Title: Sus scrofa FUCA2, Alpha-L-fucosidase

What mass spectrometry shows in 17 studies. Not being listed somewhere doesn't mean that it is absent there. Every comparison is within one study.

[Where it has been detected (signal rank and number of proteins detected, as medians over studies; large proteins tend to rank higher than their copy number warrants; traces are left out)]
cerebrospinal fluid [#120 of 740 (1 study)]
blood plasma [#460 of 1000 (1 study)]
glomerulus [#540 of 1400 (1 study)]
kidney [#1100 of 3300 (1 study)]
pituitary gland [#1500 of 6400 (1 study)]
anterior pituitary cells [#1500 of 6400 (1 study)]
fermented sausage (Sus scrofa with Lactococcus lactis) [#1000 of 1900 (1 study)]
lung [#1800 of 6100 (1 study)]
endometrium [#1700 of 5100 (1 study)]
distal colon [#1400 of 3200 (1 study)]
ileum [#1600 of 3300 (1 study)]
stomach pylorus [#1700 of 3000 (1 study)]
heart [#1600 of 2400 (1 study)]
stomach fundus [#1700 of 2400 (1 study)]
left atrium [#2500 of 5200 (1 study)]
jejunum [#2100 of 3500 (1 study)]
liver [#2900 of 5600 (1 study)]
left ventricle [#2800 of 5000 (1 study)]
pancreatic ductal organoids [#3700 of 8300 (1 study)]
proximal colon [#2400 of 3500 (1 study)]
right atrium [#3100 of 5200 (1 study)]
lung [#2900 of 4600 (1 study)]
right ventricle [#3200 of 5000 (1 study)]
pancreas [#3900 of 6000 (1 study)]

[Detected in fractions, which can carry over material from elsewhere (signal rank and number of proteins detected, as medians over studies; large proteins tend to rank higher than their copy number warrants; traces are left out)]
blood plasma, depleted of abundant proteins [#270 of 1100 (1 study)]